Title: Cold agitated versus room-temperature storage of human platelet concentrates: small molecules at day 14

Pooled human buffy-coat platelet concentrates in plasma were split, and matched units were kept for fourteen days at 4 °C with agitation or at 22 °C with agitation. The room-temperature arm is the current standard, although it is normally limited to five to seven days. Whole-concentrate extracts were compared by liquid chromatography–mass spectrometry in positive ion mode.

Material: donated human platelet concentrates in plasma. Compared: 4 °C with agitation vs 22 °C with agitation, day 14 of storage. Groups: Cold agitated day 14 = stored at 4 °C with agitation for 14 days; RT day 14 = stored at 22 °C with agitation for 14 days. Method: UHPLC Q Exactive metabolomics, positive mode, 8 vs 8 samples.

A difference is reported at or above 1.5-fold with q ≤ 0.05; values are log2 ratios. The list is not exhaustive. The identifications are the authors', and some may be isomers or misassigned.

Of 92 compounds compared, 14 were higher and 6 lower in “Cold agitated day 14” than in “RT day 14”.

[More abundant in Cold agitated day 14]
Glutamine — +3.8, 8/8 agree, q=1e-13
gamma-Glutamylglutamine — +3.6, 8/8 agree, q=8e-09
5-Hydroxyisouric acid — +3.1, 8/8 agree, q=7e-05
Adenosine — +2.0, 8/8 agree, q=4e-07
gamma-Glutamylalanine — +1.9, 8/8 agree, q=7e-07
Glutathione — +1.8, 8/8 agree, q=1e-06
Asparagine — +0.9, 8/8 agree, q=2e-05
IMP — +0.9, 8/8 agree, q=0.001
Cystine — +0.8, 8/8 agree, q=2e-05
Aspartic acid — +0.7, 8/8 agree, q=7e-06
S-Adenosylhomocysteine — +0.7, 7/8 agree, q=0.03
CoA 18:2 — +0.7, 8/8 agree, q=0.002
GMP — +0.6, 8/8 agree, q=0.002
CAR 10:0 — +0.6, 8/8 agree, q=0.007

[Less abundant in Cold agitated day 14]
Cytidine — -2.6, 8/8 agree, q=7e-06
Choline — -1.5, 8/8 agree, q=2e-12
5,6-Dihydrouracil — -1.5, 8/8 agree, q=2e-05
Indoxyl — -1.1, 8/8 agree, q=1e-05
Arginine — -0.8, 8/8 agree, q=4e-05
Xanthine — -0.8, 8/8 agree, q=6e-06

Glutamine is about fourteen-fold higher in the cold units, and gamma-glutamyl dipeptides and glutathione are also higher, consistent with glutamine being consumed during warm storage. Cytidine, choline and 5,6-dihydrouracil are lower in the cold. Because the extract includes plasma, part of the difference may arise outside the platelets.